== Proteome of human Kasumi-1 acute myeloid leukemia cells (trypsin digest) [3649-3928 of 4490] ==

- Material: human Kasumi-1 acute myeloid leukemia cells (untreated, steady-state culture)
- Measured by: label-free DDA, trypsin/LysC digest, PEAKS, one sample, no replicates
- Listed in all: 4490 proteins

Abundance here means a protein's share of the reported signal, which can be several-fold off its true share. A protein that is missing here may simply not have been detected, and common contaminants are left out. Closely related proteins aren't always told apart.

3649. Syntaxin-binding protein 1 (STXBP1) [P61764] [4.6 ppm]
3650. Tubulin beta-4A chain (TUBB4A) [P04350] [4.6 ppm]
3651. Activator of basal transcription 1 (ABT1) [Q9ULW3] [4.6 ppm]
3652. FYVE and coiled-coil domain-containing protein 1 (FYCO1) [Q9BQS8] [4.6 ppm]
3653. Zinc finger protein 3 (ZNF3) [P17036] [4.6 ppm]
3654. Nucleolar complex protein 3 homolog (NOC3L) [Q8WTT2] [4.6 ppm]
3655. Box C/D snoRNA protein 1 (ZNHIT6) [Q9NWK9] [4.6 ppm]
3656. Protein diaphanous homolog 3 (DIAPH3) [Q9NSV4] [4.6 ppm]
3657. RNA-binding motif protein, X-linked 2 (RBMX2) [Q9Y388] [4.6 ppm]
3658. UPF0696 protein C11orf68 (C11orf68) [Q9H3H3] [4.6 ppm]
3659. Myocyte-specific enhancer factor 2D (MEF2D) [Q14814] [4.6 ppm]
3660. WD repeat domain-containing protein 83 (WDR83) [Q9BRX9] [4.6 ppm]
3661. BTB/POZ domain-containing adapter for CUL3-mediated RhoA degradation protein 3 (KCTD10) [Q9H3F6] [4.5 ppm]
3662. Acetyl-coenzyme A transporter 1 (SLC33A1) [O00400] [4.5 ppm]
3663. Podocalyxin-like protein 2 (PODXL2) [Q9NZ53] [4.5 ppm]
3664. Cyclin-dependent kinase 2 (CDK2) [P24941] [4.5 ppm]
3665. Dual specificity protein phosphatase 9 (DUSP9) [Q99956] [4.5 ppm]
3666. Protein PAXX (PAXX) [Q9BUH6] [4.5 ppm]
3667. N-alpha-acetyltransferase 20 (NAA20) [P61599] [4.5 ppm]
3668. Mitogen-activated protein kinase kinase kinase 7 (MAP3K7) [O43318] [4.5 ppm]
3669. Upstream-binding protein 1 (UBP1) [Q9NZI7] [4.5 ppm]
3670. H(+)/Cl(-) exchange transporter 7 (CLCN7) [P51798] [4.5 ppm]
3671. Mediator of RNA polymerase II transcription subunit 30 (MED30) [Q96HR3] [4.5 ppm]
3672. Engulfment and cell motility protein 2 (ELMO2) [Q96JJ3] [4.5 ppm]
3673. Phosphatidylinositol 3-kinase regulatory subunit alpha (PIK3R1) [P27986] [4.4 ppm]
3674. 1-acyl-sn-glycerol-3-phosphate acyltransferase alpha (AGPAT1) [Q99943] [4.4 ppm]
3675. tRNA (guanine(27)-N(2))-dimethyltransferase (TRMT1L) [Q7Z2T5] [4.4 ppm]
3676. Rho GTPase-activating protein 30 (ARHGAP30) [Q7Z6I6] [4.4 ppm]
3677. CDGSH iron-sulfur domain-containing protein 3, mitochondrial (CISD3) [P0C7P0] [4.4 ppm]
3678. Neutrophil cytosol factor 4 (NCF4) [Q15080] [4.4 ppm]
3679. Phosphatidylserine synthase 2 (PTDSS2) [Q9BVG9] [4.4 ppm]
3680. YTH domain-containing family protein 3 (YTHDF3) [Q7Z739] [4.4 ppm]
3681. Glycerol-3-phosphate dehydrogenase, mitochondrial (GPD2) [P43304] [4.4 ppm]
3682. 8-oxo-dGDP phosphatase NUDT18 (NUDT18) [Q6ZVK8] [4.4 ppm]
3683. Interferon regulatory factor 5 (IRF5) [Q13568] [4.4 ppm]
3684. Myoferlin (MYOF) [Q9NZM1] [4.4 ppm]
3685. Centrosomal protein of 41 kDa (CEP41) [Q9BYV8] [4.4 ppm]
3686. BCL-6 corepressor-like protein 1 (BCORL1) [Q5H9F3] [4.3 ppm]
3687. DNA-3-methyladenine glycosylase (MPG) [P29372] [4.3 ppm]
3688. Cytochrome c oxidase assembly protein COX11, mitochondrial (COX11) [Q9Y6N1] [4.3 ppm]
3689. Mediator of RNA polymerase II transcription subunit 4 (MED4) [Q9NPJ6] [4.3 ppm]
3690. PMS1 protein homolog 1 (PMS1) [P54277] [4.3 ppm]
3691. eIF-2-alpha kinase GCN2 (EIF2AK4) [Q9P2K8] [4.3 ppm]
3692. Lysine-specific histone demethylase 2 (KDM1B) [Q8NB78] [4.3 ppm]
3693. Ankyrin repeat domain-containing protein 13A (ANKRD13A) [Q8IZ07] [4.3 ppm]
3694. Elongator complex protein 6 (ELP6) [Q0PNE2] [4.3 ppm]
3695. Receptor-type tyrosine-protein phosphatase F (PTPRF) [P10586] [4.3 ppm]
3696. DENN domain-containing protein 4B (DENND4B) [O75064] [4.3 ppm]
3697. Protein LSM14 homolog B (LSM14B) [Q9BX40] [4.3 ppm]
3698. Mothers against decapentaplegic homolog 3 (SMAD3) [P84022] [4.3 ppm]
3699. ETS-related transcription factor Elf-1 (ELF1) [P32519] [4.3 ppm]
3700. Oxysterol-binding protein-related protein 1 (OSBPL1A) [Q9BXW6] [4.3 ppm]
3701. Protein cereblon (CRBN) [Q96SW2] [4.3 ppm]
3702. Sentrin-specific protease 7 (SENP7) [Q9BQF6] [4.3 ppm]
3703. Histone deacetylase 3 (HDAC3) [O15379] [4.3 ppm]
3704. Charged multivesicular body protein 2a (CHMP2A) [O43633] [4.3 ppm]
3705. T-cell surface glycoprotein CD4 (CD4) [P01730] [4.3 ppm]
3706. NAD-dependent protein deacylase sirtuin-5, mitochondrial (SIRT5) [Q9NXA8] [4.3 ppm]
3707. Actin-binding protein WASF1 (WASF1) [Q92558] [4.3 ppm]
3708. Nonsense-mediated mRNA decay factor SMG5 (SMG5) [Q9UPR3] [4.3 ppm]
3709. Keratin, type I cytoskeletal 19 (KRT19) [P08727] [4.3 ppm]
3710. Protein-S-isoprenylcysteine O-methyltransferase (ICMT) [O60725] [4.2 ppm]
3711. Transforming growth factor beta activator LRRC33 (NRROS) [Q86YC3] [4.2 ppm]
3712. Serine hydrolase BPHL (BPHL) [Q86WA6] [4.2 ppm]
3713. TBC1 domain family member 10A (TBC1D10A) [Q9BXI6] [4.2 ppm]
3714. Polyadenylate-binding protein 4 (PABPC4) [Q13310] [4.2 ppm]
3715. Sorting nexin-4 (SNX4) [O95219] [4.2 ppm]
3716. Mitogen-activated protein kinase kinase kinase 20 (MAP3K20) [Q9NYL2] [4.2 ppm]
3717. WD repeat-containing protein 26 (WDR26) [Q9H7D7] [4.2 ppm]
3718. E3 ubiquitin-protein ligase RNF113A (RNF113A) [O15541] [4.2 ppm]
3719. Testis-expressed protein 2 (TEX2) [Q8IWB9] [4.2 ppm]
3720. Protein kinase C iota type (PRKCI) [P41743] [4.2 ppm]
3721. Metal transporter CNNM4 (CNNM4) [Q6P4Q7] [4.2 ppm]
3722. ER degradation-enhancing alpha-mannosidase-like protein 3 (EDEM3) [Q9BZQ6] [4.2 ppm]
3723. E3 ubiquitin-protein ligase RNF185 (RNF185) [Q96GF1] [4.2 ppm]
3724. Prolyl 3-hydroxylase OGFOD1 (OGFOD1) [Q8N543] [4.2 ppm]
3725. Uncharacterized protein C3orf38 (C3orf38) [Q5JPI3] [4.2 ppm]
3726. Protein Spindly (SPDL1) [Q96EA4] [4.2 ppm]
3727. E3 ubiquitin-protein ligase RNF5 (RNF5) [Q99942] [4.2 ppm]
3728. Zinc finger CCCH-type with G patch domain-containing protein (ZGPAT) [Q8N5A5] [4.2 ppm]
3729. ATP-dependent translocase ABCB1 (ABCB1) [P08183] [4.2 ppm]
3730. Transmembrane protein 87B (TMEM87B) [Q96K49] [4.2 ppm]
3731. Anaphase-promoting complex subunit 4 (ANAPC4) [Q9UJX5] [4.2 ppm]
3732. VIP36-like protein (LMAN2L) [Q9H0V9] [4.2 ppm]
3733. Dimethyladenosine transferase 1, mitochondrial (TFB1M) [Q8WVM0] [4.1 ppm]
3734. Golgi membrane protein 1 (GOLM1) [Q8NBJ4] [4.1 ppm]
3735. Structure-specific endonuclease subunit MUS81 (MUS81) [Q96NY9] [4.1 ppm]
3736. RNA-binding protein 41 (RBM41) [Q96IZ5] [4.1 ppm]
3737. High mobility group nucleosome-binding domain-containing protein 4 (HMGN4) [O00479] [4.1 ppm]
3738. ER membrane protein complex subunit 10 (EMC10) [Q5UCC4] [4.1 ppm]
3739. Tax1-binding protein 1 (TAX1BP1) [Q86VP1] [4.1 ppm]
3740. Serine/threonine-protein phosphatase 2B catalytic subunit gamma isoform (PPP3CC) [P48454] [4.1 ppm]
3741. Beta-1,4-galactosyltransferase 1 (B4GALT1) [P15291] [4.1 ppm]
3742. Pre-mRNA-splicing factor CWC25 homolog (CWC25) [Q9NXE8] [4.1 ppm]
3743. General transcription factor IIH subunit 5 (GTF2H5) [Q6ZYL4] [4.1 ppm]
3744. Solute carrier family 52, riboflavin transporter, member 2 (SLC52A2) [Q9HAB3] [4.1 ppm]
3745. ADP-ribosylation factor-like protein 11 (ARL11) [Q969Q4] [4.1 ppm]
3746. Cyclin-Y (CCNY) [Q8ND76] [4.1 ppm]
3747. General transcription factor IIH subunit 4 (GTF2H4) [Q92759] [4.1 ppm]
3748. DEP domain-containing mTOR-interacting protein (DEPTOR) [Q8TB45] [4.1 ppm]
3749. Protein adenylyltransferase SelO, mitochondrial (SELENOO) [Q9BVL4] [4.1 ppm]
3750. Ubiquitin-like modifier-activating enzyme ATG7 (ATG7) [O95352] [4.1 ppm]
3751. Mitochondrial import inner membrane translocase subunit Tim9 (TIMM9) [Q9Y5J7] [4.1 ppm]
3752. ATP-dependent RNA helicase DDX19B (DDX19B) [Q9UMR2] [4.1 ppm]
3753. WD repeat-containing protein 76 (WDR76) [Q9H967] [4.1 ppm]
3754. Natural cytotoxicity triggering receptor 3 ligand 1 (NCR3LG1) [Q68D85] [4.1 ppm]
3755. Protein kish-A (TMEM167A) [Q8TBQ9] [4.1 ppm]
3756. PCNA-associated factor (PCLAF) [Q15004] [4.1 ppm]
3757. Radical S-adenosyl methionine domain-containing protein 1, mitochondrial (RSAD1) [Q9HA92] [4.1 ppm]
3758. Golgi to ER traffic protein 4 homolog (GET4) [Q7L5D6] [4.1 ppm]
3759. Integrator complex subunit 6 (INTS6) [Q9UL03] [4.1 ppm]
3760. UPF0489 protein C5orf22 (C5orf22) [Q49AR2] [4 ppm]
3761. Cysteine--tRNA ligase, cytoplasmic (CARS1) [P49589] [4 ppm]
3762. Protein FAM50A (FAM50A) [Q14320] [4 ppm]
3763. Structure-specific endonuclease subunit EME1 (EME1) [Q96AY2] [4 ppm]
3764. DDB1- and CUL4-associated factor 11 (DCAF11) [Q8TEB1] [4 ppm]
3765. E3 ubiquitin-protein ligase RNF14 (RNF14) [Q9UBS8] [4 ppm]
3766. Flotillin-1 (FLOT1) [O75955] [4 ppm]
3767. Ubiquitin carboxyl-terminal hydrolase 28 (USP28) [Q96RU2] [4 ppm]
3768. Tyrosine-protein kinase Lyn (LYN) [P07948] [4 ppm]
3769. BLOC-1-related complex subunit 7 (BORCS7) [Q96B45] [4 ppm]
3770. Cell division cycle-associated protein 2 (CDCA2) [Q69YH5] [4 ppm]
3771. Gamma-aminobutyric acid receptor-associated protein-like 2 (GABARAPL2) [P60520] [4 ppm]
3772. Large ribosomal subunit protein uL23m (MRPL23) [Q16540] [4 ppm]
3773. WD repeat-containing protein 62 (WDR62) [O43379] [4 ppm]
3774. Homeobox protein PKNOX1 (PKNOX1) [P55347] [4 ppm]
3775. HAUS augmin-like complex subunit 8 (HAUS8) [Q9BT25] [4 ppm]
3776. Probable ATP-dependent RNA helicase DDX28 (DDX28) [Q9NUL7] [4 ppm]
3777. Alpha-mannosidase 2 (MAN2A1) [Q16706] [4 ppm]
3778. Centrosomal protein 43 (CEP43) [O95684] [4 ppm]
3779. Pro-interleukin-16 (IL16) [Q14005] [4 ppm]
3780. E3 ubiquitin-protein ligase UBR1 (UBR1) [Q8IWV7] [4 ppm]
3781. tRNA selenocysteine 1-associated protein 1 (TRNAU1AP) [Q9NX07] [4 ppm]
3782. Rho GTPase-activating protein 18 (ARHGAP18) [Q8N392] [4 ppm]
3783. Polycomb complex protein BMI-1 (BMI1) [P35226] [4 ppm]
3784. General transcription factor 3C polypeptide 2 (GTF3C2) [Q8WUA4] [3.9 ppm]
3785. Vacuolar protein sorting-associated protein 53 homolog (VPS53) [Q5VIR6] [3.9 ppm]
3786. Fibronectin type III domain-containing protein 3B (FNDC3B) [Q53EP0] [3.9 ppm]
3787. ATP-dependent RNA helicase DHX30 (DHX30) [Q7L2E3] [3.9 ppm]
3788. Phosphatidylinositol 4-phosphate 3-kinase C2 domain-containing subunit alpha (PIK3C2A) [O00443] [3.9 ppm]
3789. RNA-binding protein with multiple splicing (RBPMS) [Q93062] [3.9 ppm]
3790. Periodic tryptophan protein 2 homolog (PWP2) [Q15269] [3.9 ppm]
3791. Plexin-B1 (PLXNB1) [O43157] [3.9 ppm]
3792. Transmembrane and ubiquitin-like domain-containing protein 1 (TMUB1) [Q9BVT8] [3.9 ppm]
3793. Motile sperm domain-containing protein 2 (MOSPD2) [Q8NHP6] [3.9 ppm]
3794. DDB1- and CUL4-associated factor 6 (DCAF6) [Q58WW2] [3.9 ppm]
3795. Dynein axonemal assembly factor 5 (DNAAF5) [Q86Y56] [3.9 ppm]
3796. PWWP domain-containing DNA repair factor 3A (PWWP3A) [Q2TAK8] [3.9 ppm]
3797. Ubiquitin carboxyl-terminal hydrolase 32 (USP32) [Q8NFA0] [3.9 ppm]
3798. A-kinase anchor protein 17A (AKAP17A) [Q02040] [3.9 ppm]
3799. ATP-dependent DNA helicase DDX31 (DDX31) [Q9H8H2] [3.9 ppm]
3800. Methionine--tRNA ligase, mitochondrial (MARS2) [Q96GW9] [3.9 ppm]
3801. N-acetylglucosamine-6-phosphate deacetylase (AMDHD2) [Q9Y303] [3.9 ppm]
3802. Interferon-stimulated 20 kDa exonuclease-like 2 (ISG20L2) [Q9H9L3] [3.8 ppm]
3803. Atypical kinase COQ8A, mitochondrial (COQ8A) [Q8NI60] [3.8 ppm]
3804. Serine/threonine-protein kinase greatwall (MASTL) [Q96GX5] [3.8 ppm]
3805. Plexin domain-containing protein 2 (PLXDC2) [Q6UX71] [3.8 ppm]
3806. Ral GTPase-activating protein subunit alpha-2 (RALGAPA2) [Q2PPJ7] [3.8 ppm]
3807. Histone acetyltransferase KAT6A (KAT6A) [Q92794] [3.8 ppm]
3808. Selenocysteine lyase (SCLY) [Q96I15] [3.8 ppm]
3809. Neuropeptide W (NPW) [Q8N729] [3.8 ppm]
3810. Nucleolus and neural progenitor protein (NEPRO) [Q6NW34] [3.8 ppm]
3811. N-alpha-acetyltransferase 40 (NAA40) [Q86UY6] [3.8 ppm]
3812. Ganglioside GM2 activator (GM2A) [P17900] [3.8 ppm]
3813. Mediator of RNA polymerase II transcription subunit 19 (MED19) [A0JLT2] [3.8 ppm]
3814. Mitochondrial import inner membrane translocase subunit Tim29 (TIMM29) [Q9BSF4] [3.8 ppm]
3815. Snurportin-1 (SNUPN) [O95149] [3.8 ppm]
3816. Transmembrane protein 223 (TMEM223) [A0PJW6] [3.7 ppm]
3817. Mitochondrial import inner membrane translocase subunit Tim10 B (TIMM10B) [Q9Y5J6] [3.7 ppm]
3818. Plasma membrane calcium-transporting ATPase 2 (ATP2B2) [Q01814] [3.7 ppm]
3819. Sperm surface protein Sp17 (SPA17) [Q15506] [3.7 ppm]
3820. Ras GTPase-activating-like protein IQGAP2 (IQGAP2) [Q13576] [3.7 ppm]
3821. Neurochondrin (NCDN) [Q9UBB6] [3.7 ppm]
3822. Protein kinase C and casein kinase substrate in neurons protein 3 (PACSIN3) [Q9UKS6] [3.7 ppm]
3823. PH-interacting protein (PHIP) [Q8WWQ0] [3.7 ppm]
3824. Zinc finger C3H1 domain-containing protein (ZFC3H1) [O60293] [3.7 ppm]
3825. Serine/threonine-protein kinase RIO3 (RIOK3) [O14730] [3.7 ppm]
3826. Ubiquitin carboxyl-terminal hydrolase 22 (USP22) [Q9UPT9] [3.7 ppm]
3827. Sarcolemmal membrane-associated protein (SLMAP) [Q14BN4] [3.7 ppm]
3828. Uridine-cytidine kinase 2 (UCK2) [Q9BZX2] [3.7 ppm]
3829. Fibronectin type-III domain-containing protein 3A (FNDC3A) [Q9Y2H6] [3.7 ppm]
3830. Ras-related protein R-Ras (RRAS) [P10301] [3.7 ppm]
3831. F-box/LRR-repeat protein 18 (FBXL18) [Q96ME1] [3.7 ppm]
3832. Protein-lysine N-methyltransferase SMYD4 (SMYD4) [Q8IYR2] [3.7 ppm]
3833. Integrator complex subunit 12 (INTS12) [Q96CB8] [3.7 ppm]
3834. Mediator of RNA polymerase II transcription subunit 12 (MED12) [Q93074] [3.7 ppm]
3835. Splicing regulator SDE2 (SDE2) [Q6IQ49] [3.6 ppm]
3836. 2-(3-amino-3-carboxypropyl)histidine synthase subunit 2 (DPH2) [Q9BQC3] [3.6 ppm]
3837. Leucine zipper transcription factor-like protein 1 (LZTFL1) [Q9NQ48] [3.6 ppm]
3838. Protein CBFA2T1 (RUNX1T1) [Q06455] [3.6 ppm]
3839. Cilia- and flagella-associated protein 91 (CFAP91) [Q7Z4T9] [3.6 ppm]
3840. Transcription initiation factor TFIID subunit 12 (TAF12) [Q16514] [3.6 ppm]
3841. ATPase family gene 2 protein homolog A (AFG2A) [Q8NB90] [3.6 ppm]
3842. Histone chaperone ASF1A (ASF1A) [Q9Y294] [3.6 ppm]
3843. Catechol O-methyltransferase domain-containing protein 1 (COMTD1) [Q86VU5] [3.6 ppm]
3844. Anoctamin-10 (ANO10) [Q9NW15] [3.6 ppm]
3845. Arginine-glutamic acid dipeptide repeats protein (RERE) [Q9P2R6] [3.6 ppm]
3846. Conserved oligomeric Golgi complex subunit 2 (COG2) [Q14746] [3.6 ppm]
3847. Ankyrin repeat and KH domain-containing protein 1 (ANKHD1) [Q8IWZ3] [3.6 ppm]
3848. Transcription factor E2F4 (E2F4) [Q16254] [3.6 ppm]
3849. Lysophospholipase-like protein 1 (LYPLAL1) [Q5VWZ2] [3.6 ppm]
3850. RNA polymerase II-associated protein 1 (RPAP1) [Q9BWH6] [3.6 ppm]
3851. Cell cycle checkpoint protein RAD1 (RAD1) [O60671] [3.6 ppm]
3852. Protein Shroom3 (SHROOM3) [Q8TF72] [3.6 ppm]
3853. Protein kinase C alpha type (PRKCA) [P17252] [3.6 ppm]
3854. Protein FAM171A2 (FAM171A2) [A8MVW0] [3.6 ppm]
3855. N-terminal Xaa-Pro-Lys N-methyltransferase 1 (NTMT1) [Q9BV86] [3.6 ppm]
3856. Prenylated Rab acceptor protein 1 (RABAC1) [Q9UI14] [3.5 ppm]
3857. Large ribosomal subunit protein uL30m (MRPL30) [Q8TCC3] [3.5 ppm]
3858. NAD-capped RNA hydrolase NUDT12 (NUDT12) [Q9BQG2] [3.5 ppm]
3859. WD repeat and FYVE domain-containing protein 1 (WDFY1) [Q8IWB7] [3.5 ppm]
3860. Proline-rich transmembrane protein 4 (PRRT4) [C9JH25] [3.5 ppm]
3861. Polyhomeotic-like protein 3 (PHC3) [Q8NDX5] [3.5 ppm]
3862. Phosphomannomutase 2 (PMM2) [O15305] [3.5 ppm]
3863. Phosphatidate phosphatase LPIN1 (LPIN1) [Q14693] [3.5 ppm]
3864. Focadhesin (FOCAD) [Q5VW36] [3.5 ppm]
3865. Syntaxin-4 (STX4) [Q12846] [3.5 ppm]
3866. Tapasin (TAPBP) [O15533] [3.5 ppm]
3867. ER lumen protein-retaining receptor 2 (KDELR2) [P33947] [3.5 ppm]
3868. Zinc finger MIZ domain-containing protein 2 (ZMIZ2) [Q8NF64] [3.5 ppm]
3869. Raftlin (RFTN1) [Q14699] [3.5 ppm]
3870. E3 ubiquitin-protein ligase RNF170 (RNF170) [Q96K19] [3.5 ppm]
3871. Ashwin (C2orf49) [Q9BVC5] [3.5 ppm]
3872. SLIT and NTRK-like protein 5 (SLITRK5) [O94991] [3.5 ppm]
3873. Chromodomain-helicase-DNA-binding protein 8 (CHD8) [Q9HCK8] [3.5 ppm]
3874. Inositol polyphosphate 4-phosphatase type II (INPP4B) [O15327] [3.5 ppm]
3875. RB1-inducible coiled-coil protein 1 (RB1CC1) [Q8TDY2] [3.5 ppm]
3876. Tetratricopeptide repeat protein 39C (TTC39C) [Q8N584] [3.5 ppm]
3877. Phospholipid-transporting ATPase IH (ATP11A) [P98196] [3.4 ppm]
3878. Thiamine pyrophosphokinase 1 (TPK1) [Q9H3S4] [3.4 ppm]
3879. Nuclear factor of activated T-cells 5 (NFAT5) [O94916] [3.4 ppm]
3880. tRNA endonuclease ANKZF1 (ANKZF1) [Q9H8Y5] [3.4 ppm]
3881. Ras-related protein Rab-2A (RAB2A) [P61019] [3.4 ppm]
3882. Sodium-dependent phosphate transporter 1 (SLC20A1) [Q8WUM9] [3.4 ppm]
3883. Prolyl 3-hydroxylase 3 (P3H3) [Q8IVL6] [3.4 ppm]
3884. E3 ubiquitin-protein ligase RNF181 (RNF181) [Q9P0P0] [3.4 ppm]
3885. Arf-GAP with SH3 domain, ANK repeat and PH domain-containing protein 1 (ASAP1) [Q9ULH1] [3.4 ppm]
3886. Growth hormone-inducible transmembrane protein (GHITM) [Q9H3K2] [3.4 ppm]
3887. Peroxisomal membrane protein PMP34 (SLC25A17) [O43808] [3.4 ppm]
3888. ATP synthase mitochondrial F1 complex assembly factor 1 (ATPAF1) [Q5TC12] [3.4 ppm]
3889. Proton-coupled zinc antiporter SLC30A9, mitochondrial (SLC30A9) [Q6PML9] [3.4 ppm]
3890. Myosin-10 (MYH10) [P35580] [3.4 ppm]
3891. Exportin-4 (XPO4) [Q9C0E2] [3.4 ppm]
3892. Acyl-coenzyme A thioesterase 11 (ACOT11) [Q8WXI4] [3.4 ppm]
3893. Zinc finger SWIM domain-containing protein 8 (ZSWIM8) [A7E2V4] [3.4 ppm]
3894. Zinc finger protein 346 (ZNF346) [Q9UL40] [3.4 ppm]
3895. ATP-dependent RNA helicase DDX39A (DDX39A) [O00148] [3.4 ppm]
3896. Methionine-R-sulfoxide reductase B3 (MSRB3) [Q8IXL7] [3.4 ppm]
3897. STE20-like serine/threonine-protein kinase (SLK) [Q9H2G2] [3.4 ppm]
3898. Actin-related protein 10 (ACTR10) [Q9NZ32] [3.4 ppm]
3899. Squalene monooxygenase (SQLE) [Q14534] [3.4 ppm]
3900. Protein lyl-1 (LYL1) [P12980] [3.4 ppm]
3901. Suppressor of IKBKE 1 (SIKE1) [Q9BRV8] [3.3 ppm]
3902. ADP-ribose glycohydrolase OARD1 (OARD1) [Q9Y530] [3.3 ppm]
3903. Breast cancer type 1 susceptibility protein (BRCA1) [P38398] [3.3 ppm]
3904. Metalloproteinase inhibitor 1 (TIMP1) [P01033] [3.3 ppm]
3905. Sphingomyelin phosphodiesterase 4 (SMPD4) [Q9NXE4] [3.3 ppm]
3906. M-phase phosphoprotein 6 (MPHOSPH6) [Q99547] [3.3 ppm]
3907. Phosphorylase b kinase regulatory subunit alpha, liver isoform (PHKA2) [P46019] [3.3 ppm]
3908. Sodium/myo-inositol cotransporter (SLC5A3) [P53794] [3.3 ppm]
3909. Histone-lysine N-methyltransferase, H3 lysine-79 specific (DOT1L) [Q8TEK3] [3.3 ppm]
3910. Deoxyhypusine synthase (DHPS) [P49366] [3.3 ppm]
3911. Serine/threonine-protein kinase 17B (STK17B) [O94768] [3.3 ppm]
3912. Cytokine receptor-like factor 3 (CRLF3) [Q8IUI8] [3.3 ppm]
3913. Ras-related protein Rab-38 (RAB38) [P57729] [3.3 ppm]
3914. High mobility group protein 20A (HMG20A) [Q9NP66] [3.3 ppm]
3915. WD repeat-containing protein WRAP73 (WRAP73) [Q9P2S5] [3.3 ppm]
3916. Cytochrome b5 reductase 4 (CYB5R4) [Q7L1T6] [3.3 ppm]
3917. 5'-3' exonuclease PLD3 (PLD3) [Q8IV08] [3.2 ppm]
3918. tRNA (guanosine(18)-2'-O)-methyltransferase TARBP1 (TARBP1) [Q13395] [3.2 ppm]
3919. Integrator complex subunit 10 (INTS10) [Q9NVR2] [3.2 ppm]
3920. Peroxisomal membrane protein 2 (PXMP2) [Q9NR77] [3.2 ppm]
3921. Immunoglobulin lambda-like polypeptide 1 (IGLL1) [P15814] [3.2 ppm]
3922. Transcription initiation factor TFIID subunit 9 (TAF9) [Q16594] [3.2 ppm]
3923. AP2-associated protein kinase 1 (AAK1) [Q2M2I8] [3.2 ppm]
3924. Pentatricopeptide repeat-containing protein 2, mitochondrial (PTCD2) [Q8WV60] [3.2 ppm]
3925. Allograft inflammatory factor 1 (AIF1) [P55008] [3.2 ppm]
3926. ADP-ribosylation factor-binding protein GGA3 (GGA3) [Q9NZ52] [3.2 ppm]
3927. PH and SEC7 domain-containing protein 4 (PSD4) [Q8NDX1] [3.2 ppm]
3928. tRNA N6-adenosine threonylcarbamoyltransferase (OSGEP) [Q9NPF4] [3.2 ppm]